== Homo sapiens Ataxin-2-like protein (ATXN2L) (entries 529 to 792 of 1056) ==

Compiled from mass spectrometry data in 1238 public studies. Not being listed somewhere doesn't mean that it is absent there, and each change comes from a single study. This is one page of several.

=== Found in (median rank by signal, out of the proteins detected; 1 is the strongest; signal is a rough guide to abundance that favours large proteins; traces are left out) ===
- pancreatic tumor  no. 2100 of 8200 (2 studies, 1900 to 2200)
- H1944 cells  no. 1200 of 2700 (1 study)
- monocyte-derived mature dendritic cells (Homo sapiens with Human alphaherpesvirus 2)  no. 1400 of 3900 (1 study)
- NB4 cells  no. 1600 of 4900 (2 studies, 890 to 2400)
- HMEC-1 cells  no. 1300 of 3300 (1 study)
- BT40 cells  no. 1600 of 4600 (1 study)
- tonsil  no. 1600 of 5000 (1 study)
- N/TERT-1 keratinocytes  no. 1900 of 6900 (1 study)
- acute myeloid leukemia cells  no. 1500 of 4300 (1 study)
- colon goblet cells  no. 1900 of 6800 (1 study)
- mobilized peripheral blood CD34+ cells  no. 2200 of 8300 (1 study)
- MDA-MB-436 cells  no. 960 of 1600 (1 study)
- prostate cancer organoids  no. 2000 of 7100 (1 study)
- breast tumor  no. 1600 of 4400 (6 studies, 1100 to 2200)
- metastatic pancreatic ductal adenocarcinoma tumor  no. 2000 of 7000 (1 study)
- UMRC-2 cells  no. 1200 of 2400 (1 study)
- NCI-H838 cells  no. 1300 of 3100 (1 study)
- stem cell-derived cardiomyocyte aggregates  no. 1500 of 4000 (1 study)
- thymus  no. 1300 of 3100 (1 study)
- lung  no. 1800 of 5300 (6 studies, 1100 to 3000)
- memory T cells  no. 1800 of 5500 (1 study)
- iPSC-derived podocytes  no. 1400 of 3400 (1 study)
- pancreatic stellate cells  no. 1200 of 2600 (2 studies, 570 to 1900)
- pancreatic β-like cell spheroids  no. 1200 of 2400 (1 study)
- white matter  no. 2000 of 6900 (1 study)
- iPSC-derived cortical neurons  no. 1800 of 5500 (2 studies, 1400 to 2200)
- RH36 cells  no. 1600 of 4300 (1 study)
- podocytes  no. 1300 of 2700 (2 studies, 1100 to 1400)
- hepatic progenitor cells  no. 1400 of 3400 (1 study)
- bone marrow leukemic blasts  no. 1100 of 2200 (1 study)
- exocrine pancreas  no. 1900 of 5800 (2 studies, 1600 to 2200)
- PC-3 and PC-3M cells  no. 1300 of 2600 (1 study)
- iPSC-derived endothelial cells  no. 2000 of 6700 (1 study)
- sensorimotor cortex  no. 1400 of 3200 (1 study)
- KGN cells  no. 1600 of 4100 (3 studies, 1400 to 1800)
- Capan-2 cells  no. 1200 of 2400 (3 studies, 890 to 1300)
- HPAC cells  no. 1200 of 2400 (3 studies, 1000 to 1400)
- microglia  no. 2100 of 7200 (1 study)
- VM-Cub-1 cells  no. 1200 of 2400 (1 study)
- monocyte-derived dendritic cells  no. 1200 of 2100 (1 study)
- KURAMOCHI cells  no. 1800 of 5100 (1 study)
- H1975 cells  no. 1400 of 3000 (1 study)
- prefrontal cortex  no. 2400 of 8500 (1 study)
- pancreas  no. 2000 of 6200 (3 studies, 1700 to 2100)
- hippocampal graft (Homo sapiens with Mus musculus)  no. 2200 of 7600 (1 study)
- patient-derived glioblastoma cells  no. 1600 of 4100 (1 study)
- NIH:OVCAR-3 cells  no. 1800 of 4900 (1 study)
- pheochromocytoma cells  no. 1600 of 3600 (1 study)
- MO3.13 cells  no. 1100 of 1800 (4 studies, 380 to 1300)
- middle temporal gyrus  no. 1500 of 3200 (1 study)
- 92-1 cells  no. 1400 of 2900 (1 study)
- C3A cells  no. 1500 of 3400 (1 study)
- SCaBER cells  no. 1900 of 5400 (1 study)
- CFPAC-1 cells  no. 1200 of 2200 (2 studies, 1100 to 1300)
- CD4+CCR6+ T cells  no. 1800 of 5000 (1 study)
- SCC-25 cells  no. 1500 of 3300 (1 study)
- monocyte-derived macrophages  no. 1900 of 5000 (8 studies, middle half 1700 to 2200)
- brain organoids (Homo sapiens with Oropouche virus)  no. 1900 of 5200 (1 study)
- regulatory T cells  no. 1500 of 3100 (1 study)
- epithelial cells  no. 1400 of 2900 (1 study)
- iPSC-derived astrocytes  no. 2200 of 6800 (4 studies, 1500 to 4400)
- SUIT-2.028 cells  no. 1100 of 1700 (1 study)
- conventional CD4+ T cells  no. 1500 of 3000 (1 study)
- primary hepatocytes  no. 2000 of 5400 (2 studies, 1700 to 2200)
- naive T cells  no. 2000 of 5400 (1 study)
- SK-BR-3 cells  no. 2000 of 5600 (3 studies, 840 to 2200)
- CD8+ T cells  no. 1400 of 2600 (3 studies)
- frontal cortex  no. 2000 of 5500 (2 studies, 1700 to 2300)
- intrahepatic cholangiocarcinoma cell lines  no. 1400 of 2700 (1 study)
- bone marrow mesenchymal progenitor cells  no. 1600 of 3500 (1 study)
- dentate gyrus  no. 1900 of 4900 (1 study)
- hepatocyte-like cells  no. 1600 of 3300 (1 study)
- skin  no. 1700 of 4100 (6 studies, 410 to 2300)
- transplanted colon organoids  no. 1900 of 4700 (1 study)
- intestine  no. 1300 of 2200 (1 study)
- OV231 cells  no. 2300 of 7200 (1 study)
- CA1 region of hippocampus  no. 2000 of 5300 (1 study)
- HCC1937 cells  no. 1800 of 4100 (1 study)
- glioblastoma tumor  no. 1500 of 3100 (1 study)
- macrophages  no. 1700 of 3900 (1 study)
- olfactory neuroepithelial cells  no. 1500 of 2900 (1 study)
- peripheral blood leukemia cells  no. 2100 of 5600 (3 studies)
- cerebral cortex  no. 2100 of 5600 (3 studies, 2100 to 2200)
- Huh-7 Lunet cells  no. 1500 of 2700 (1 study)
- epidermis  no. 1400 of 2600 (1 study)
- kidney tubulointerstitium  no. 2300 of 6800 (1 study)
- cardiac organoids  no. 2000 of 5200 (2 studies, 1800 to 2300)
- CD34+ bone marrow cells  no. 1800 of 4100 (1 study)
- blastocyst  no. 2200 of 5800 (1 study)
- UPMD2 cells  no. 1600 of 3200 (1 study)
- umbilical cord blood  no. 1300 of 2200 (1 study)
- MUTZ-3 cells  no. 1800 of 4200 (1 study)
- nasal epithelium ALI culture (Homo sapiens with Severe acute respiratory syndrome coronavirus 2)  no. 1900 of 4300 (1 study)
- OVSAHO cells  no. 2000 of 5000 (1 study)
- nasal epithelium ALI culture  no. 1900 of 4300 (1 study)
- IMR-90 cells  no. 2500 of 7500 (1 study)
- HSC-6 cells  no. 1600 of 3200 (1 study)
- NCI-H660 cells  no. 2800 of 9500 (1 study)
- pancreatic islets  no. 2000 of 4700 (3 studies, 910 to 2000)
- intracellular in epithelial cells (Pseudomonas aeruginosa with Homo sapiens)  no. 1900 of 4200 (1 study)
- brain  no. 2100 of 5100 (3 studies, 1300 to 2600)
- intestinal organoid monolayers (Homo sapiens with microbial community)  no. 2300 of 6300 (1 study)
- CHLA-266 cells  no. 1500 of 2700 (1 study)
- cardiac fibroblasts  no. 1700 of 3200 (2 studies, 1300 to 2000)
- kidney tubules  no. 2100 of 5000 (1 study)
- lung tumor  no. 2000 of 4700 (5 studies, 1500 to 3500)
- honeycomb cyst airway  no. 1800 of 3500 (1 study)
- chronic lymphocytic leukemia cells  no. 1900 of 3800 (3 studies, 1400 to 2000)
- iPSC-derived midbrain dopaminergic neurons  no. 2500 of 6800 (2 studies, 2000 to 3000)
- frontal lobe  no. 1700 of 3000 (1 study)
- HEK293T cells (Homo sapiens with Severe acute respiratory syndrome coronavirus 2)  no. 2200 of 5200 (1 study)
- blood platelets  no. 2000 of 4100 (1 study)
- lung adenocarcinoma cells  no. 2600 of 7100 (2 studies, 2400 to 2800)
- skeletal muscle  no. 2200 of 5100 (1 study)
- ReN-derived astrocytes  no. 1500 of 2300 (1 study)
- colon  no. 2000 of 4400 (5 studies, 710 to 2900)
- kidney organoids  no. 1900 of 3800 (2 studies, 1500 to 2300)
- alveolar type 2 epithelial cells  no. 1600 of 2600 (1 study)
- cortical neurons  no. 1400 of 2200 (1 study)
- myotubes  no. 1800 of 3500 (2 studies, 1500 to 2200)
- HSMM-C3 cells  no. 2000 of 4100 (1 study)
- colorectal adenoma  no. 2200 of 5200 (2 studies, 1900 to 2600)
- entorhinal cortex  no. 2200 of 4800 (1 study)
- CD3+ T cells  no. 1700 of 3100 (1 study)
- exocrine pancreas parenchyma  no. 2400 of 5900 (1 study)
- internal thoracic artery endothelial cells  no. 1700 of 3000 (1 study)
- skin organoid epidermis  no. 2600 of 7100 (1 study)
- SK-HEP-1 cells  no. 1900 of 3600 (1 study)
- hippocampus  no. 2000 of 4200 (3 studies, 1700 to 2100)
- Tig120 fibroblasts  no. 1900 of 3500 (1 study)
- skin-derived mast cells  no. 2000 of 4100 (1 study)
- cytotrophoblast progenitor cells  no. 1700 of 2900 (1 study)
- articular chondrocytes  no. 2700 of 7200 (1 study)
- hepatocytes  no. 2200 of 4600 (4 studies, 1600 to 2700)
- jejunal enteroids  no. 2600 of 6700 (1 study)
- breast  no. 2600 of 6600 (2 studies, 1400 to 3800)
- dorsolateral prefrontal cortex  no. 1700 of 2800 (1 study)
- adipose-derived stem cells  no. 1800 of 3100 (1 study)
- 2-cell embryo  no. 2500 of 6100 (1 study)
- pancreatic stroma  no. 2400 of 5300 (1 study)
- intestinal epithelial cell monolayers  no. 2400 of 5500 (1 study)
- MDA-MB-415 cells  no. 2100 of 4000 (1 study)
- neuroepithelial stem cells  no. 1900 of 3200 (1 study)
- BT12 cells  no. 1600 of 2400 (1 study)
- placental villi (Homo sapiens with Zika virus)  no. 1900 of 3200 (1 study)
- pancreatic ductal adenocarcinoma xenograft (Homo sapiens with Mus musculus)  no. 1700 of 2800 (1 study)
- AML blasts  no. 2500 of 5800 (2 studies, 2000 to 3100)
- cultured adipocytes  no. 2600 of 6000 (1 study)
- ventricular zone  no. 1700 of 2600 (1 study)
- perirhinal cortex  no. 2300 of 4900 (1 study)
- soleus muscle  no. 2600 of 5800 (1 study)
- patient-derived tumoroids  no. 2700 of 6600 (1 study)
- epidermis of skin equivalent  no. 2000 of 3700 (1 study)
- skin tumor  no. 2700 of 6500 (1 study)
- HFFF-TERT fibroblasts (Homo sapiens with human cytomegalovirus)  no. 2600 of 5800 (1 study)
- iPSC-derived cardioids  no. 2300 of 4600 (1 study)
- kidney cortex  no. 2700 of 6200 (1 study)
- placenta barrier model  no. 2900 of 7000 (1 study)
- peripheral blood AML blasts  no. 2600 of 5500 (1 study)
- intermediate monocytes  no. 2200 of 4100 (1 study)
- placental villi  no. 2000 of 3200 (1 study)
- cortical plate  no. 1800 of 2600 (1 study)
- CD4+ CAR-T cells  no. 2500 of 5100 (1 study)
- substantia nigra  no. 2500 of 5000 (2 studies, 1900 to 3100)
- subcutaneous adipose tissue  no. 2400 of 4800 (2 studies, 2200 to 2700)
- colorectal tumor  no. 2100 of 3600 (4 studies, 1600 to 3000)
- thyroid gland  no. 2300 of 4100 (2 studies, 2000 to 2600)
- liver metastasis  no. 3000 of 7000 (1 study)
- brown adipocytes  no. 2000 of 3100 (1 study)
- right atrium  no. 2700 of 5200 (2 studies, 2200 to 3100)
- left ventricle  no. 2900 of 6200 (3 studies, 2000 to 3900)
- bone marrow stromal stem cells  no. 2200 of 3700 (1 study)
- mammary xenograft tumor (Homo sapiens with Mus musculus)  no. 3400 of 8100 (1 study)
- cerebellum  no. 2300 of 3500 (2 studies, 2100 to 2400)
- colon mucosa  no. 2600 of 4600 (2 studies, 2100 to 3000)
- kidney  no. 2600 of 4500 (3 studies, 1300 to 3300)
- adrenal gland  no. 3100 of 6300 (3 studies, 1600 to 4700)
- hepatocyte spheroids  no. 2400 of 3700 (1 study)
- skeletal muscle myotubes  no. 2300 of 3300 (1 study)
- premotor cortex  no. 2400 of 3700 (1 study)
- pelvis bone marrow  no. 3000 of 5500 (1 study)
- oral squamous cell carcinoma  no. 2700 of 4600 (1 study)
- PEO1 cells  no. 3200 of 6300 (1 study)
- anterior lens capsule  no. 3000 of 5500 (1 study)
- aortic valve  no. 2600 of 3800 (1 study)
- liver  no. 3000 of 5100 (10 studies, middle half 2700 to 3400)
- carotid atherosclerotic plaque  no. 2800 of 4400 (1 study)
- germinal vesicle oocytes  no. 3300 of 6000 (1 study)
- left atrium  no. 3100 of 5300 (1 study)
- craniopharyngioma  no. 3200 of 5300 (1 study)
- pelvis  no. 3300 of 5400 (1 study)
- temporal cortex  no. 2900 of 4300 (1 study)
- blood neutrophils  no. 3300 of 5000 (1 study)
- jejunal enterocytes  no. 3700 of 6200 (1 study)
- myocardium  no. 3700 of 6000 (1 study)
- organotypic epidermis  no. 3900 of 6700 (1 study)
- jejunal mucosa  no. 3900 of 6400 (1 study)
- vertebra bone marrow  no. 3700 of 5400 (1 study)
- proximal tubular epithelial cells  no. 4200 of 6400 (1 study)

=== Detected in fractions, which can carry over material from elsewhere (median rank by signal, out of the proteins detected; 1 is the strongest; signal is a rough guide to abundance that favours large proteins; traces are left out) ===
- hippocampus, lysis buffer extract  no. 180 of 4300 (1 study)
- HEK293T cells, gel filtration complex fractions  no. 180 of 1500 (1 study)
- HEK293F cells, sucrose cushion pellet  no. 210 of 2000 (1 study)
- fibroblasts, organelles (Homo sapiens with Murine respirovirus)  no. 420 of 6700 (1 study)
- fibroblasts, organelles  no. 440 of 6700 (1 study)
- hippocampus, RIPA buffer extract  no. 400 of 4200 (1 study)
- KU812 cells, RNA-binding proteome  no. 250 of 1400 (1 study)
- K562 cells, NP-40-soluble fraction  no. 580 of 5400 (1 study)
- HEK293 cells, soluble fraction  no. 570 of 4300 (1 study)
- pancreatic cancer cell lines, cell surface  no. 530 of 3600 (1 study)
- HEK293 cells, polysome fractions 11-20  no. 430 of 2300 (1 study)
- Huh7 cells, cytoplasm  no. 690 of 5700 (1 study)
- colorectal cancer cell lines, culture medium  no. 610 of 4100 (1 study)
- pancreatic cancer cell lines, culture medium  no. 620 of 4100 (1 study)
- lung cancer cell lines, culture medium  no. 630 of 4100 (1 study)
- HEK293 cells, exported nanoparticle-condensate complexes  no. 500 of 2500 (1 study)
- RPE1 cells, DNA-protein cross-links  no. 480 of 2200 (1 study)
- HEK293 cells, culture medium  no. 550 of 2500 (1 study)
- fibroblasts, nucleus  no. 910 of 6600 (1 study)
- fibroblasts, nucleus (Homo sapiens with Murine respirovirus)  no. 920 of 6600 (1 study)
- HBEC34-KT cells, culture medium  no. 860 of 5000 (1 study)
- BLaER1 cells, chromatin  no. 860 of 4800 (1 study)
- cancer-associated fibroblasts, culture medium  no. 800 of 4100 (1 study)
- MDS-L cells, nucleus  no. 620 of 2400 (1 study)
- WI-26 fibroblasts, culture medium  no. 570 of 2000 (1 study)
- PC-3 cells, membranes  no. 900 of 4600 (1 study)
- KG-1a cells, SMA-resistant membranes  no. 720 of 2700 (1 study)
- Jurkat cells, extracellular vesicles  no. 970 of 4600 (1 study)
- fibroblasts, cytosol  no. 1100 of 6100 (1 study)
- retina, lysis buffer extract  no. 960 of 4400 (1 study)
- virions (Zaire ebolavirus with Homo sapiens)  no. 850 of 3300 (1 study)
- iPSC-derived motor neurons, synaptosomes  no. 870 of 3300 (1 study)
- rhabdomyosarcoma cells, membranes  no. 1000 of 4500 (1 study)
- HEK293 cells, cytosol  no. 900 of 3500 (1 study)
- AMO-1 cells, cell surface  no. 880 of 3300 (1 study)
- HCT116 cells, cytoplasm  no. 800 of 2700 (1 study)
- HEK293 cells, Sarkosyl-soluble fraction  no. 900 of 3300 (1 study)
- fibroblasts, cytosol (Homo sapiens with Murine respirovirus)  no. 1200 of 5900 (1 study)
- Huh7 cells, nucleus  no. 1100 of 4200 (1 study)
- HEK293 cells, nucleoplasm  no. 1000 of 3700 (2 studies, 910 to 1100)
- foreskin fibroblasts, cytoplasm  no. 1300 of 5900 (1 study)
- iPSC-derived cardiac fibroblast matrix, decellularized extracellular matrix  no. 1300 of 5700 (1 study)
- LS1034 cells, culture medium  no. 1400 of 5700 (1 study)
- engineered vascular tissue, ECM-enriched extract (guanidine)  no. 1700 of 7800 (1 study)
- naive pluripotent stem cells, chromatin  no. 1400 of 5600 (1 study)
- engineered vascular tissue, soluble extract  no. 1800 of 8100 (1 study)
- HEK293F cells, cytoplasm  no. 1500 of 5700 (1 study)
- HEK293T cells, microsomes  no. 1800 of 6400 (1 study)

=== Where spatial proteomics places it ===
- nucleus  U2OS cells, NCI-H1568 cells, NCI-H1975 cells, THP-1 cells
- ribosome  iNeurons, CFBE41o- cells

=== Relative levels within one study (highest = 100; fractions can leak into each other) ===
- haematopoietic and lymphoid cancer cell lines 100, pancreas cancer cell lines 57, prostate cancer cell lines 56, large intestine cancer cell lines 55, down to biliary tract cancer cell lines 35
- liver sinusoidal endothelial cells 100, hepatocytes 97, hepatic stellate cells 83, Kupffer cells 20
- SD-1 cells 100, RS4;11 cells 96, UT-7 cells 94, PL-21 cells 85, down to Kasumi-1 cells 38
- HPB-ALL cells 100, Jurkat cells 81, MOLT-3 cells 74, NALL-1 cells 74, down to Kasumi-10 cells 36
- 2102Ep cells 100, embryonic stem cells 34
- fractions of trophectoderm stem cells: whole 100
- HLE cells 100, Hep3B cells 80, HepG2 cells 78, Huh7 cells 78, down to SNU-182 cells 41
- Panc 10.05 cells 100, MIA PaCa-2 cells 90, PANC-1 cells 75, SW1990 cells 61, down to AsPC-1 cells 52
- HLE cells 100, PH5CM-LTb1 cells 96, PH5CH-LTm cells 93, Hep3B cells 80, down to SNU-182 cells 41
- A2780 cells 100, JHOC-5 cells 99, CaOV3 cells 96, IGROV1 cells 78, down to OVSAHO cells 48
- fractions of neural stem cells: cytosol 100, whole 92, nucleus 43

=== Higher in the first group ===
- CR-1-31-B (10 nM, 36 h) vs DMSO [BRAF-inhibitor-resistant human A375R melanoma cells selected with PLX4032]: 1.5× (n=4)
- EBV infection (2 days) vs uninfected [primary B cells isolated from human peripheral blood and cultured]: 1.7× (n=3)
- EBV infection (4 days) vs uninfected [primary B cells isolated from human peripheral blood and cultured]: 2× (n=3)
- EBV infection (7 days) vs uninfected [primary B cells isolated from human peripheral blood and cultured]: 1.7× (n=3)